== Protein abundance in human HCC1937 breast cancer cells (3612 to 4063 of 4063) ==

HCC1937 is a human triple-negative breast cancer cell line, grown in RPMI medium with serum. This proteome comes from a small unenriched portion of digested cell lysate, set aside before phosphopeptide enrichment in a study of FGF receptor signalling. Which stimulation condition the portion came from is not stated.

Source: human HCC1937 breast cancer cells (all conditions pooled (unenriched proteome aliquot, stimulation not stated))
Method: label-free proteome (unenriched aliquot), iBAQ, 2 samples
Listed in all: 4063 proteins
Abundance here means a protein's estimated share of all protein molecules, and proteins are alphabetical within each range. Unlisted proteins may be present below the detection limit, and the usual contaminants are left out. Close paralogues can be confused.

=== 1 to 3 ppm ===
AAAS
ABCA2
ABL2
ACOT11
ADD3
ADNP
AFG2A
AFTPH
ANAPC7
ANKRD13A
ANKRD17
ANKRD28
ANKZF1
ANO1
ANO6
ARHGAP27
ARHGEF10
ARHGEF12
ARHGEF5
ARID1A
ASAP1
ASH2L
ASPSCR1
ATG4B
ATP13A3
ATP2B1
ATP9A
BAG1
BAZ1A
BCAR3
BCAS1
BCAS3
BCL2L12
BCR
BICD2
BPGM
BRAF
BRAT1
BTAF1
BYSL
CAMSAP3
CAPN13
CAPN7
CASKIN2
CASP10
CCDC22
CCDC9
CCM2
CCNO
CCNYL1
CD2BP2
CDC23
CDC27
CDC42EP1
CDS1
CHAMP1
CHD3
CHD8
CHDH
CHEK1
CHML
CKAP2
CLMN
CNNM3
COBLL1
CPEB4/CPEB2
CSNK1D
CTU2
CYBC1
DAB2IP
DAGLB
DCP1B
DHX16
DLGAP4
EHBP1
EIF4E2
EIF4G3
ELP2
EMC4
ENDOG
ENPP1
ENPP4
EOGT
EPB41L5
EPHA2
FAM111B
FANCI
FARP1
FARS2
FGFR4
FKBP8
FKBP9/FKBP9P1
FMR1
FNBP1
FNTB
FRYL
FTSJ3
GALC
GCC1
GGA3
GIT1
GREB1
GTF3C3
HEATR1
HECTD1
HELLS
HELZ2
HPS6
HSD17B11
HTT
IGSF3
IPO11
IRF2BP1
JPT2
KDM2A
KIAA0930
KIF15
KIF1C
KIF20B
KIF22
KIF23
KIFAP3
KLC2
KMO
KNTC1
LAMA5
LAS1L
LETMD1
LIMCH1
LIMD1
LRRC8A
LRWD1
LUZP1
MACF1
MACO1
MAD1L1
MAD2L1
MAOA
MAP1S
MAPK9
MASTL
MED12
MED14
MED4
METTL16
MFAP1
MFN2
MFSD10
MGAT1
MICU2
MLPH
MON1B
MRPS14
MST1R
MTCL2
MTMR12
MTMR2
NAB1
NACC1
NAGLU
NEDD4L
NELFB
NELFE
NEMF
NSUN5
NUP188
OAS2
OTUD4
OXSM
PATJ
PAXBP1
PCM1
PDLIM2
PEX1
PGAM5
PHKB
PIK3CB
PIKFYVE
PITPNC1
PKP1
PLEKHA1
PNPLA6
POLA1
POLR2A
POLRMT
PON3
PPIP5K2
PPM1B
PPP1R3D
PRKD2
PRLR
PRP4K
PRPF18
PRRC2A
PSME4
PTPRA
PTPRK
PUS7L
PXMP4
RABEP2
RALGAPA1
RARS2
RASAL1
RB1
RBM10
RBM15
RBM20
REPS2
RETSAT
RHPN2/RHPN2P1
RMI2
RNF214
RNF25
RPP40
RPTOR
RSL1D1
RUFY2
SEH1L
SEMA3C
SETX
SFSWAP
SHCBP1
SKIC2
SLC12A2
SLC12A7
SLC26A2
SLC27A2
SMAP2
SNX30
SNX9
SP100
SPART
SRGAP1
SSH2
ST3GAL4
STC2
STK39
SUDS3
SUPT6H
SUSD2
SYNRG
SYTL1
SYTL4
TAB1
TACC2
TAGLN
TAOK2
TBC1D1
TBC1D13
TBC1D22A
TBC1D23
TBC1D5
TBC1D9B
TBL3
TCAF1
THADA
THTPA
TLK2
TMEM63B
TMEM87A
TMEM87B
TMF1
TMX4
TP53BP2
TRAPPC12
TRIM3
TRIM56
TRMT2A
TTC27
TTI2
TUT7
UACA
UBE4B
UEVLD
USP13
USP28
USP48
UTP14A
VPS13A
VPS33B
VPS35L
VPS41
VPS50
VPS52
VPS53
VWA8
WASHC2A
WDR43
XPO4
XXYLT1
ZC3HC1
ZFYVE1
ZMYND8
ZNFX1

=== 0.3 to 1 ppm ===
ABCA3
ABCD1
ACOX3
ACSS3
AFAP1
AHNAK2
AKAP1
AMOTL2
ANAPC1
APAF1
APBB2
APOE
ARFGEF3
ARHGAP10
ARHGAP12
ARHGEF16
ARHGEF17
ATM
ATP11B
BIN1
CAMSAP1
CD36
CDC42BPA
CDK12
CIC
CLASP1
CNOT4
COL12A1
CPSF2
CTTNBP2NL
CUX1
DCAF5
DLGAP5
DNAH9
DOCK1
DOCK9
DOP1B
DPYSL5
EP400
ERCC6L
EXOC6
FFAR4
FHIP2B
FOCAD
FYCO1
GATAD2A
GCC2
GCFC2
GRB7
IGSF1
INTS1
INTS4
ITCH
ITSN1
IVNS1ABP
JAK1
KAT8
KIAA1671
KIDINS220
KIF16B
LENG8
LIG3
LUC7L
MADD
MAGI3
MAP3K11
MAP4K5
MDN1
MORC3
MPRIP
NBEAL2
NCAPG2
NCOA2
NIPBL
NOP14
NUP133
NUP160
NUSAP1
OSBPL5
PBXIP1
PDE4DIP
PES1
PHC3
PHKG2
PIEZO1
PIK3R2
PITPNM1
PLA2G4B/JMJD7
PLCH1
PML
POLR3E
PRPF40B
PUM1
PXDN
RANBP6
RBBP5
RECQL5
RIOK1
RNF213
SOS1
SPAG1
SPAG5
STAT2
STBD1
SVIL
SYNJ1
TAOK1
TARS2
TASOR2
TBK1
TCEAL3/TCEAL6/TCEAL5
TEX2
TGS1
THBS1
TP53BP1
TRAPPC11
TRAPPC9
TRIM2
TRIP12
TRPS1
TTC17
UBE3C
UHRF1
UNG
USP4
VPS8
WDR3
WDR33
WDR7
ZC3H7B
ZHX3
ZMYM2
ZNF217
ZNF638
ZZEF1

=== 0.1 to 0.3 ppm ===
ATR
BUB1B
DHX57
DNM1
DST
DYRK4/DYRK2
HOOK2
KDM6A
KMT2A
KMT2C
LTN1
MICAL3
NOTCH2
PHF3
PIK3C2A
SMG1
SPECC1
TLN2
TOPBP1
TRIO

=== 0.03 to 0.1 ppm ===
AKAP9
AMOT
TTN